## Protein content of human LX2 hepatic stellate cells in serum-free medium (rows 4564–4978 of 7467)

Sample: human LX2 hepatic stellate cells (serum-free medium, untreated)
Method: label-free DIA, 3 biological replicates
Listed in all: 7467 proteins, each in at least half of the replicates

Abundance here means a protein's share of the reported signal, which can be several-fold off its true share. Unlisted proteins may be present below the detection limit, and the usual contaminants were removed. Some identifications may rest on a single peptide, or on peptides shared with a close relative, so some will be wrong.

| gene name | description | amount (ppm) |
| --- | --- | --- |
| SYNM | Synemin | 19 |
| DTX3 | Probable E3 ubiquitin-protein ligase DTX3 | 19 |
| CDCA5 | Sororin | 19 |
| PLEKHA7 | Pleckstrin homology domain-containing family A member 7 | 19 |
| SON | Protein SON | 19 |
| WASF1 | Actin-binding protein WASF1 | 19 |
| WLS | Protein wntless homolog | 19 |
| BAP1 | Ubiquitin carboxyl-terminal hydrolase BAP1 | 19 |
| GGACT | Gamma-glutamylaminecyclotransferase | 19 |
| ACOX1 | Peroxisomal acyl-coenzyme A oxidase 1 | 19 |
| RBPJ | Recombining binding protein suppressor of hairless | 19 |
| NDUFAF5 | Arginine-hydroxylase NDUFAF5, mitochondrial | 19 |
| WBP4 | WW domain-binding protein 4 | 19 |
| RLIG1 | RNA ligase 1 | 19 |
| ARHGEF40 | Rho guanine nucleotide exchange factor 40 | 19 |
| INA | Alpha-internexin | 19 |
| PTDSS1 | Phosphatidylserine synthase 1 | 19 |
| APOBEC3C | DNA dC->dU-editing enzyme APOBEC-3C | 19 |
| STX1B | Syntaxin-1B | 19 |
| THAP11 | THAP domain-containing protein 11 | 19 |
| RASSF2 | Ras association domain-containing protein 2 | 19 |
| DMAC2L | ATP synthase subunit s, mitochondrial | 19 |
| TECPR1 | Tectonin beta-propeller repeat-containing protein 1 | 19 |
| LACTB2 | Endoribonuclease LACTB2 | 19 |
| DDA1 | DET1- and DDB1-associated protein 1 | 19 |
| DDX28 | Probable ATP-dependent RNA helicase DDX28 | 19 |
| TMEM120A | Transmembrane protein 120A | 19 |
| NUDT16L1 | Tudor-interacting repair regulator protein | 19 |
| TSPYL1 | Testis-specific Y-encoded-like protein 1 | 19 |
| BCR | Breakpoint cluster region protein | 19 |
| CHCHD2 | Coiled-coil-helix-coiled-coil-helix domain-containing protein 2 | 19 |
| SNX24 | Sorting nexin-24 | 19 |
| RAB3IL1 | Guanine nucleotide exchange factor for Rab-3A | 19 |
| RNF167 | E3 ubiquitin-protein ligase RNF167 | 19 |
| SFXN5 | Sideroflexin-5 | 19 |
| PIGX | GPI alpha-1,4-mannosyltransferase I, stabilizing subunit | 19 |
| MRPS24 | Small ribosomal subunit protein uS3m | 19 |
| TBC1D20 | TBC1 domain family member 20 | 19 |
| DLAT | Dihydrolipoyllysine-residue acetyltransferase component of pyruvate dehydrogenase complex, mitochondrial | 19 |
| MORF4L1 | Mortality factor 4-like protein 1 | 19 |
| ANKRD27 | Ankyrin repeat domain-containing protein 27 | 19 |
| AIDA | Axin interactor, dorsalization-associated protein | 19 |
| NTPCR | Cancer-related nucleoside-triphosphatase | 19 |
| UEVLD | Ubiquitin-conjugating enzyme E2 variant 3 | 19 |
| CIAO3 | Cytosolic iron-sulfur assembly component 3 | 19 |
| PTPRE | Receptor-type tyrosine-protein phosphatase epsilon | 19 |
| SIM2 | Single-minded homolog 2 | 19 |
| CUSTOS | Protein CUSTOS | 19 |
| S100A10 | Protein S100-A10 | 19 |
| CAMKK2 | Calcium/calmodulin-dependent protein kinase kinase 2 | 19 |
| USP13 | Ubiquitin carboxyl-terminal hydrolase 13 | 19 |
| MLLT1 | Protein ENL | 19 |
| FBN1 | Fibrillin-1 | 19 |
| FBL | rRNA 2'-O-methyltransferase fibrillarin | 19 |
| KANSL1 | KAT8 regulatory NSL complex subunit 1 | 19 |
| DDX27 | Probable ATP-dependent RNA helicase DDX27 | 19 |
| NCOA3 | Nuclear receptor coactivator 3 | 19 |
| FAM91A1 | Protein FAM91A1 | 19 |
| MGARP | Protein MGARP | 19 |
| BCL7A | B-cell CLL/lymphoma 7 protein family member A | 19 |
| GLTP | Glycolipid transfer protein | 19 |
| ADGRG6 | Adhesion G-protein coupled receptor G6 | 19 |
| DDX41 | Probable ATP-dependent RNA helicase DDX41 | 19 |
| BTN2A1 | Butyrophilin subfamily 2 member A1 | 19 |
| SASH1 | SAM and SH3 domain-containing protein 1 | 19 |
| CHUK | Inhibitor of nuclear factor kappa-B kinase subunit alpha | 19 |
| DECR2 | Peroxisomal 2,4-dienoyl-CoA reductase [(3E)-enoyl-CoA-producing] | 19 |
| FITM2 | Acyl-coenzyme A diphosphatase FITM2 | 19 |
| TMEM63B | Mechanosensitive cation channel TMEM63B | 19 |
| OGDHL | 2-oxoglutarate dehydrogenase-like, mitochondrial | 19 |
| MTO1 | 5-taurinomethyluridine-[tRNA] synthase subunit MTO1, mitochondrial | 19 |
| FBXL20 | F-box/LRR-repeat protein 20 | 19 |
| BMP2K | BMP-2-inducible protein kinase | 19 |
| GEMIN2 | Gem-associated protein 2 | 19 |
| COL4A1 | Collagen alpha-1(IV) chain | 19 |
| INTS9 | Integrator complex subunit 9 | 19 |
| PRKAB1 | 5'-AMP-activated protein kinase subunit beta-1 | 19 |
| THOC1 | THO complex subunit 1 | 19 |
| NR2C2 | Nuclear receptor subfamily 2 group C member 2 | 19 |
| RC3H1 | Roquin-1 | 19 |
| POLG | DNA polymerase subunit gamma-1 | 19 |
| DARS2 | Aspartate--tRNA ligase, mitochondrial | 19 |
| SLC6A6 | Sodium- and chloride-dependent taurine transporter | 19 |
| TOLLIP | Toll-interacting protein | 19 |
| GTF2E1 | General transcription factor IIE subunit 1 | 19 |
| TIMMDC1 | Complex I assembly factor TIMMDC1, mitochondrial | 19 |
| ATG13 | Autophagy-related protein 13 | 19 |
| SLC15A4 | Solute carrier family 15 member 4 | 19 |
| MRPL37 | Large ribosomal subunit protein mL37 | 19 |
| RANBP6 | Ran-binding protein 6 | 19 |
| IMPACT | Protein IMPACT | 19 |
| TMEM237 | Transmembrane protein 237 | 19 |
| NFASC | Neurofascin | 19 |
| MED17 | Mediator of RNA polymerase II transcription subunit 17 | 19 |
| ABL2 | Tyrosine-protein kinase ABL2 | 19 |
| POP4 | Ribonuclease P protein subunit p29 | 19 |
| CORO1A | Coronin-1A | 19 |
| DDX52 | Probable ATP-dependent RNA helicase DDX52 | 19 |
| S100A6 | Protein S100-A6 | 18 |
| USP25 | Ubiquitin carboxyl-terminal hydrolase 25 | 18 |
| TNFRSF12A | Tumor necrosis factor receptor superfamily member 12A | 18 |
| TGFB1 | Transforming growth factor beta-1 proprotein | 18 |
| KYAT1 | Kynurenine--oxoglutarate transaminase 1 | 18 |
| YEATS4 | YEATS domain-containing protein 4 | 18 |
| MFSD6 | Major facilitator superfamily domain-containing protein 6 | 18 |
| DDX54 | ATP-dependent RNA helicase DDX54 | 18 |
| RABGGTB | Geranylgeranyl transferase type-2 subunit beta | 18 |
| MRPS17 | Small ribosomal subunit protein uS17m | 18 |
| UQCR10 | Cytochrome b-c1 complex subunit 9 | 18 |
| URI1 | Unconventional prefoldin RPB5 interactor 1 | 18 |
| ARHGAP12 | Rho GTPase-activating protein 12 | 18 |
| ARMC10 | Armadillo repeat-containing protein 10 | 18 |
| CRYL1 | Lambda-crystallin homolog | 18 |
| PUS1 | Pseudouridylate synthase 1 homolog | 18 |
| MRPL55 | Large ribosomal subunit protein mL55 | 18 |
| EXOSC2 | Exosome complex component RRP4 | 18 |
| GIGYF1 | GRB10-interacting GYF protein 1 | 18 |
| MBIP | MAP3K12-binding inhibitory protein 1 | 18 |
| GALE | UDP-glucose 4-epimerase | 18 |
| GPATCH2L | G patch domain-containing protein 2-like | 18 |
| JAGN1 | Protein jagunal homolog 1 | 18 |
| LPXN | Leupaxin | 18 |
| TAF6 | Transcription initiation factor TFIID subunit 6 | 18 |
| DPH5 | Diphthine methyl ester synthase | 18 |
| THEM6 | Protein THEM6 | 18 |
| NOL6 | Nucleolar protein 6 | 18 |
| TMEM200A | Transmembrane protein 200A | 18 |
| COX15 | Heme A synthase COX15 | 18 |
| EIF3M | Eukaryotic translation initiation factor 3 subunit M | 18 |
| POLR3A | DNA-directed RNA polymerase III subunit RPC1 | 18 |
| G3BP2 | Ras GTPase-activating protein-binding protein 2 | 18 |
| DSCC1 | Sister chromatid cohesion protein DCC1 | 18 |
| TMEM9B | Transmembrane protein 9B | 18 |
| MCUB | Calcium uniporter regulatory subunit MCUb, mitochondrial | 18 |
| PSEN1 | Presenilin-1 | 18 |
| RECQL4 | ATP-dependent DNA helicase Q4 | 18 |
| RABGAP1L | Rab GTPase-activating protein 1-like | 18 |
| TBPL1 | TATA box-binding protein-like 1 | 18 |
| PCCB | Propionyl-CoA carboxylase beta chain, mitochondrial | 18 |
| MRPS18A | Large ribosomal subunit protein mL66 | 18 |
| NKRF | NF-kappa-B-repressing factor | 18 |
| GPATCH8 | G patch domain-containing protein 8 | 18 |
| DNAJC10 | DnaJ homolog subfamily C member 10 | 18 |
| NOL7 | U3 small nucleolar RNA-associated protein NOL7 | 18 |
| MRPS11 | Small ribosomal subunit protein uS11m | 18 |
| ZNF24 | Zinc finger protein 24 | 18 |
| MAP1LC3B2 | Microtubule-associated protein 1 light chain 3 beta 2 | 18 |
| FXN | Frataxin, mitochondrial | 18 |
| DGLUCY | D-glutamate cyclase, mitochondrial | 18 |
| HEATR3 | HEAT repeat-containing protein 3 | 18 |
| SYNPO | Synaptopodin | 18 |
| SMAP2 | Stromal membrane-associated protein 2 | 18 |
| ZNF318 | Zinc finger protein 318 | 18 |
| FMNL3 | Formin-like protein 3 | 18 |
| STRADA | STE20-related kinase adapter protein alpha | 18 |
| CDC34 | Ubiquitin-conjugating enzyme E2 R1 | 18 |
| SP1 | Transcription factor Sp1 | 18 |
| INSIG2 | Insulin-induced gene 2 protein | 18 |
| GINS1 | DNA replication complex GINS protein PSF1 | 18 |
| TRMT11 | tRNA (guanine(10)-N(2))-methyltransferase TRMT11 | 18 |
| PON2 | Serum paraoxonase/arylesterase 2 | 18 |
| DIP2A | Disco-interacting protein 2 homolog A | 18 |
| MAD2L2 | Mitotic spindle assembly checkpoint protein MAD2B | 18 |
| ALKBH3 | Alpha-ketoglutarate-dependent dioxygenase alkB homolog 3 | 18 |
| CSTF1 | Cleavage stimulation factor subunit 1 | 18 |
| SRSF5 | Serine/arginine-rich splicing factor 5 | 18 |
| SEMA3C | Semaphorin-3C | 18 |
| TPST1 | Protein-tyrosine sulfotransferase 1 | 18 |
| MRPS35 | Small ribosomal subunit protein mS35 | 18 |
| CSNK1G3 | Casein kinase I isoform gamma-3 | 18 |
| RPAP1 | RNA polymerase II-associated protein 1 | 18 |
| PLK1 | Serine/threonine-protein kinase PLK1 | 18 |
| TDRD7 | Tudor domain-containing protein 7 | 18 |
| ARRB2 | Beta-arrestin-2 | 18 |
| GATD1 | Glutamine amidotransferase-like class 1 domain-containing protein 1 | 18 |
| RAPGEF6 | Rap guanine nucleotide exchange factor 6 | 18 |
| FLVCR1 | Choline/ethanolamine transporter FLVCR1 | 18 |
| BLOC1S5 | Biogenesis of lysosome-related organelles complex 1 subunit 5 | 18 |
| ARL6IP4 | ADP-ribosylation factor-like protein 6-interacting protein 4 | 18 |
| WRAP53 | Telomerase Cajal body protein 1 | 18 |
| MICB | MHC class I polypeptide-related sequence B | 18 |
| ACAD11 | Acyl-CoA dehydrogenase family member 11 | 18 |
| AJUBA | LIM domain-containing protein ajuba | 18 |
| RHBDF1 | Inactive rhomboid protein 1 | 18 |
| TIMP3 | Metalloproteinase inhibitor 3 | 18 |
| ELP6 | Elongator complex protein 6 | 18 |
| INTS10 | Integrator complex subunit 10 | 18 |
| PTEN | Phosphatidylinositol 3,4,5-trisphosphate 3-phosphatase and dual-specificity protein phosphatase PTEN | 18 |
| GTF2H4 | General transcription factor IIH subunit 4 | 18 |
| GLIPR1 | Glioma pathogenesis-related protein 1 | 18 |
| TRRAP | Transformation/transcription domain-associated protein | 18 |
| TLK1 | Serine/threonine-protein kinase tousled-like 1 | 18 |
| PCF11 | Pre-mRNA cleavage complex 2 protein Pcf11 | 18 |
| SYT11 | Synaptotagmin-11 | 18 |
| LRCH1 | Leucine-rich repeat and calponin homology domain-containing protein 1 | 18 |
| ARAP1 | Arf-GAP with Rho-GAP domain, ANK repeat and PH domain-containing protein 1 | 18 |
| CFAP20 | Cilia- and flagella-associated protein 20 | 18 |
| PPP1R21 | Protein phosphatase 1 regulatory subunit 21 | 17 |
| SCAF1 | Splicing factor, arginine/serine-rich 19 | 17 |
| KIAA0319L | Dyslexia-associated protein KIAA0319-like protein | 17 |
| CDK6 | Cyclin-dependent kinase 6 | 17 |
| PHF1 | PHD finger protein 1 | 17 |
| MRPL20 | Large ribosomal subunit protein bL20m | 17 |
| ZFP36L1 | mRNA decay activator protein ZFP36L1 | 17 |
| CAPN7 | Calpain-7 | 17 |
| SELENOT | Thioredoxin reductase-like selenoprotein T | 17 |
| CDK12 | Cyclin-dependent kinase 12 | 17 |
| LIN37 | Protein lin-37 homolog | 17 |
| FADS3 | Fatty acid desaturase 3 | 17 |
| WDR45 | WD repeat domain phosphoinositide-interacting protein 4 | 17 |
| FBXO7 | F-box only protein 7 | 17 |
| LYSMD2 | LysM and putative peptidoglycan-binding domain-containing protein 2 | 17 |
| GMIP | GEM-interacting protein | 17 |
| FASTKD5 | FAST kinase domain-containing protein 5, mitochondrial | 17 |
| NSUN5 | 28S rRNA (cytosine-C(5))-methyltransferase | 17 |
| RWDD1 | RWD domain-containing protein 1 | 17 |
| RHOBTB3 | Rho-related BTB domain-containing protein 3 | 17 |
| RIOK2 | Serine/threonine-protein kinase RIO2 | 17 |
| LSG1 | Large subunit GTPase 1 homolog | 17 |
| MCL1 | Induced myeloid leukemia cell differentiation protein Mcl-1 | 17 |
| EIF4E2 | Eukaryotic translation initiation factor 4E type 2 | 17 |
| RNF14 | E3 ubiquitin-protein ligase RNF14 | 17 |
| SH3RF1 | E3 ubiquitin-protein ligase SH3RF1 | 17 |
| PEMT | Phosphatidylethanolamine N-methyltransferase | 17 |
| IRF9 | Interferon regulatory factor 9 | 17 |
| KIAA1671 | Uncharacterized protein KIAA1671 | 17 |
| CENPK | Centromere protein K | 17 |
| NDUFC2 | NADH dehydrogenase [ubiquinone] 1 subunit C2 | 17 |
| RAB30 | Ras-related protein Rab-30 | 17 |
| TNIP1 | TNFAIP3-interacting protein 1 | 17 |
| RBBP9 | Serine hydrolase RBBP9 | 17 |
| CRYBG3 | Very large A-kinase anchor protein | 17 |
| POLK | DNA polymerase kappa | 17 |
| FZD7 | Frizzled-7 | 17 |
| RAB2B | Ras-related protein Rab-2B | 17 |
| STRIP1 | Striatin-interacting protein 1 | 17 |
| DDX3Y | ATP-dependent RNA helicase DDX3Y | 17 |
| MAN2A2 | Alpha-mannosidase 2x | 17 |
| UQCC1 | Ubiquinol-cytochrome c reductase complex assembly factor 1 | 17 |
| TFIP11 | Tuftelin-interacting protein 11 | 17 |
| CENPH | Centromere protein H | 17 |
| USP19 | Ubiquitin carboxyl-terminal hydrolase 19 | 17 |
| ACOX3 | Peroxisomal acyl-coenzyme A oxidase 3 | 17 |
| ERF | ETS domain-containing transcription factor ERF | 17 |
| ARID4A | AT-rich interactive domain-containing protein 4A | 17 |
| BCL9L | B-cell CLL/lymphoma 9-like protein | 17 |
| STX17 | Syntaxin-17 | 17 |
| VPS39 | Vam6/Vps39-like protein | 17 |
| COQ6 | Ubiquinone biosynthesis monooxygenase COQ6, mitochondrial | 17 |
| TUT1 | Speckle targeted PIP5K1A-regulated poly(A) polymerase | 17 |
| UBE2R2 | Ubiquitin-conjugating enzyme E2 R2 | 17 |
| ANKZF1 | tRNA endonuclease ANKZF1 | 17 |
| CDC37L1 | Hsp90 co-chaperone Cdc37-like 1 | 17 |
| RHOC | Rho-related GTP-binding protein RhoC | 17 |
| PBRM1 | Protein polybromo-1 | 17 |
| ULBP3 | UL16-binding protein 3 | 17 |
| HCFC2 | Host cell factor 2 | 17 |
| RPS19BP1 | Active regulator of SIRT1 | 17 |
| SMARCC1 | SWI/SNF complex subunit SMARCC1 | 17 |
| MECP2 | Methyl-CpG-binding protein 2 | 17 |
| TAX1BP1 | Tax1-binding protein 1 | 17 |
| NOL8 | Nucleolar protein 8 | 17 |
| GTF2H2 | General transcription factor IIH subunit 2 | 17 |
| FOCAD | Focadhesin | 17 |
| R3HCC1 | R3H and coiled-coil domain-containing protein 1 | 17 |
| CTNNAL1 | Alpha-catulin | 17 |
| SCPEP1 | Retinoid-inducible serine carboxypeptidase | 17 |
| ZSWIM8 | Zinc finger SWIM domain-containing protein 8 | 17 |
| CCDC85A | Coiled-coil domain-containing protein 85A | 17 |
| RFX5 | DNA-binding protein RFX5 | 17 |
| PLSCR3 | Phospholipid scramblase 3 | 17 |
| VCAN | Versican core protein | 17 |
| TAF8 | Transcription initiation factor TFIID subunit 8 | 17 |
| KHDC4 | KH homology domain-containing protein 4 | 17 |
| UNK | RING finger protein unkempt homolog | 17 |
| C18orf21 | UPF0711 protein C18orf21 | 17 |
| KIAA0930 | Uncharacterized protein KIAA0930 | 17 |
| RILPL1 | RILP-like protein 1 | 17 |
| ZBTB21 | Zinc finger and BTB domain-containing protein 21 | 17 |
| SLC7A6OS | Probable RNA polymerase II nuclear localization protein SLC7A6OS | 17 |
| RPS24 | Small ribosomal subunit protein eS24 | 17 |
| RETREG2 | Reticulophagy regulator 2 | 17 |
| ZC3H18 | Zinc finger CCCH domain-containing protein 18 | 17 |
| SIPA1 | Signal-induced proliferation-associated protein 1 | 17 |
| TTL | Tubulin--tyrosine ligase | 17 |
| ITPKA | Inositol-trisphosphate 3-kinase A | 17 |
| ZDHHC14 | Palmitoyltransferase ZDHHC14 | 17 |
| NRP2 | Neuropilin-2 | 17 |
| ATRIP | ATR-interacting protein | 17 |
| SELENOH | Selenoprotein H | 17 |
| AKAP10 | A-kinase anchor protein 10, mitochondrial | 17 |
| GOSR2 | Golgi SNAP receptor complex member 2 | 17 |
| ABCD1 | ATP-binding cassette sub-family D member 1 | 17 |
| DSP | Desmoplakin | 17 |
| ERCC3 | General transcription and DNA repair factor IIH helicase/translocase subunit XPB | 17 |
| UFC1 | Ubiquitin-fold modifier-conjugating enzyme 1 | 17 |
| MDN1 | Midasin | 17 |
| PDPK1 | 3-phosphoinositide-dependent protein kinase 1 | 17 |
| SPRYD7 | SPRY domain-containing protein 7 | 17 |
| FOXK2 | Forkhead box protein K2 | 17 |
| ZNF638 | Zinc finger protein 638 | 17 |
| NAT10 | RNA cytidine acetyltransferase | 17 |
| POU2F2 | POU domain, class 2, transcription factor 2 | 17 |
| ATXN1 | Ataxin-1 | 17 |
| AFG2B | ATPase family gene 2 protein homolog B | 17 |
| GSPT2 | Eukaryotic peptide chain release factor GTP-binding subunit ERF3B | 17 |
| DOLPP1 | Dolichyldiphosphatase 1 | 17 |
| NFYA | Nuclear transcription factor Y subunit alpha | 17 |
| SUZ12 | Polycomb protein SUZ12 | 17 |
| CTSH | Pro-cathepsin H | 17 |
| TMEM192 | Transmembrane protein 192 | 17 |
| AP4B1 | AP-4 complex subunit beta-1 | 17 |
| PI4K2B | Phosphatidylinositol 4-kinase type 2-beta | 17 |
| SMAP1 | Stromal membrane-associated protein 1 | 17 |
| KIF18B | Kinesin-like protein KIF18B | 16 |
| CYB561D2 | Transmembrane reductase CYB561D2 | 16 |
| AGPAT1 | 1-acyl-sn-glycerol-3-phosphate acyltransferase alpha | 16 |
| MOV10 | Helicase MOV-10 | 16 |
| CRABP2 | Cellular retinoic acid-binding protein 2 | 16 |
| SLC16A7 | Monocarboxylate transporter 2 | 16 |
| NUBPL | Iron-sulfur cluster transfer protein NUBPL | 16 |
| MORC2 | ATPase MORC2 | 16 |
| PARP14 | Protein mono-ADP-ribosyltransferase PARP14 | 16 |
| DCAF8 | DDB1- and CUL4-associated factor 8 | 16 |
| ATG2B | Autophagy-related protein 2 homolog B | 16 |
| TANK | TRAF family member-associated NF-kappa-B activator | 16 |
| PRORP | Mitochondrial ribonuclease P catalytic subunit | 16 |
| SLC25A14 | Brain mitochondrial carrier protein 1 | 16 |
| LIAT1 | Protein LIAT1 | 16 |
| ITPRIP | Inositol 1,4,5-trisphosphate receptor-interacting protein | 16 |
| ACP2 | Lysosomal acid phosphatase | 16 |
| NIT1 | Deaminated glutathione amidase | 16 |
| CEP250 | Centrosome-associated protein CEP250 | 16 |
| NCBP3 | Nuclear cap-binding protein subunit 3 | 16 |
| VSIR | V-type immunoglobulin domain-containing suppressor of T-cell activation | 16 |
| HLCS | Biotin--protein ligase | 16 |
| CKS2 | Cyclin-dependent kinases regulatory subunit 2 | 16 |
| ZNF148 | Zinc finger protein 148 | 16 |
| ERBB2 | Receptor tyrosine-protein kinase erbB-2 | 16 |
| ATXN3 | Ataxin-3 | 16 |
| ACBD6 | Acyl-CoA-binding domain-containing protein 6 | 16 |
| IRAK1 | Interleukin-1 receptor-associated kinase 1 | 16 |
| CHST3 | Carbohydrate sulfotransferase 3 | 16 |
| COQ8A | Atypical kinase COQ8A, mitochondrial | 16 |
| KEAP1 | Kelch-like ECH-associated protein 1 | 16 |
| SYDE1 | Rho GTPase-activating protein SYDE1 | 16 |
| SLC38A7 | Sodium-coupled neutral amino acid transporter 7 | 16 |
| HELZ2 | 3'-5' exoribonuclease HELZ2 | 16 |
| NOTCH1 | Neurogenic locus notch homolog protein 1 | 16 |
| DNAJC6 | Auxilin | 16 |
| TOP2A | DNA topoisomerase 2-alpha | 16 |
| FOSL2 | Fos-related antigen 2 | 16 |
| VEZT | Vezatin | 16 |
| PCTP | Phosphatidylcholine transfer protein | 16 |
| MICOS13 | MICOS complex subunit MIC13 | 16 |
| BMS1 | Ribosome biogenesis protein BMS1 homolog | 16 |
| ZFYVE21 | Zinc finger FYVE domain-containing protein 21 | 16 |
| N4BP1 | NEDD4-binding protein 1 | 16 |
| RMI2 | RecQ-mediated genome instability protein 2 | 16 |
| CDK9 | Cyclin-dependent kinase 9 | 16 |
| RABL2A | Rab-like protein 2A | 16 |
| TRPM4 | Transient receptor potential cation channel subfamily M member 4 | 16 |
| CASP8 | Caspase-8 | 16 |
| ESPL1 | Separin | 16 |
| ZMYM2 | Zinc finger MYM-type protein 2 | 16 |
| GXYLT1 | Glucoside xylosyltransferase 1 | 16 |
| UBR2 | E3 ubiquitin-protein ligase UBR2 | 16 |
| FICD | Protein adenylyltransferase FICD | 16 |
| STK32C | Serine/threonine-protein kinase 32C | 16 |
| PDCD4 | Programmed cell death protein 4 | 16 |
| INTS2 | Integrator complex subunit 2 | 16 |
| PDP2 | [Pyruvate dehydrogenase [acetyl-transferring]]-phosphatase 2, mitochondrial | 16 |
| USP28 | Ubiquitin carboxyl-terminal hydrolase 28 | 16 |
| PRIMPOL | DNA-directed primase/polymerase protein | 16 |
| GET1 | Guided entry of tail-anchored proteins factor 1 | 16 |
| VHL | von Hippel-Lindau disease tumor suppressor | 16 |
| OSBPL1A | Oxysterol-binding protein-related protein 1 | 16 |
| USP3 | Ubiquitin carboxyl-terminal hydrolase 3 | 16 |
| ILRUN | Protein ILRUN | 16 |
| TTC38 | Tetratricopeptide repeat protein 38 | 16 |
| TRIM2 | Tripartite motif-containing protein 2 | 16 |
| NCAPG2 | Condensin-2 complex subunit G2 | 16 |
| SDE2 | Splicing regulator SDE2 | 16 |
| DNAJC25 | DnaJ homolog subfamily C member 25 | 16 |
| RAB31 | Ras-related protein Rab-31 | 16 |
| CYB5R2 | NADH-cytochrome b5 reductase 2 | 16 |
| MADD | MAP kinase-activating death domain protein | 16 |
| MNAT1 | CDK-activating kinase assembly factor MAT1 | 16 |
| FAM171A2 | Protein FAM171A2 | 16 |
| PPP1R3D | Protein phosphatase 1 regulatory subunit 3D | 16 |
| TGIF1 | Homeobox protein TGIF1 | 16 |
| TTC33 | Tetratricopeptide repeat protein 33 | 16 |
| HYI | Putative hydroxypyruvate isomerase | 16 |
| ALMS1 | Centrosome-associated protein ALMS1 | 16 |
| WDR91 | WD repeat-containing protein 91 | 16 |
| DHRS11 | Dehydrogenase/reductase SDR family member 11 | 16 |
| SLC46A1 | Proton-coupled folate transporter | 16 |
| HIP1R | Huntingtin-interacting protein 1-related protein | 16 |
| FGD4 | FYVE, RhoGEF and PH domain-containing protein 4 | 16 |
| DNAJB5 | DnaJ homolog subfamily B member 5 | 16 |
| FBXO17 | F-box only protein 17 | 16 |
| RHBDD1 | Rhomboid-related protein 4 | 16 |
| C7orf25 | UPF0415 protein C7orf25 | 16 |
| MICU1 | Calcium uptake protein 1, mitochondrial | 16 |
| TP53BP2 | Apoptosis-stimulating of p53 protein 2 | 16 |
| PTGES2 | Prostaglandin E synthase 2 | 16 |
| HOXB7 | Homeobox protein Hox-B7 | 16 |
| NFU1 | NFU1 iron-sulfur cluster scaffold homolog, mitochondrial | 16 |
| PROSER2 | Proline and serine-rich protein 2 | 16 |
| CCDC134 | Coiled-coil domain-containing protein 134 | 16 |
| FNBP4 | Formin-binding protein 4 | 16 |
| CPSF3 | Cleavage and polyadenylation specificity factor subunit 3 | 16 |
| MYO10 | Unconventional myosin-X | 16 |
| APAF1 | Apoptotic protease-activating factor 1 | 16 |
| TMCC1 | Transmembrane and coiled-coil domains protein 1 | 16 |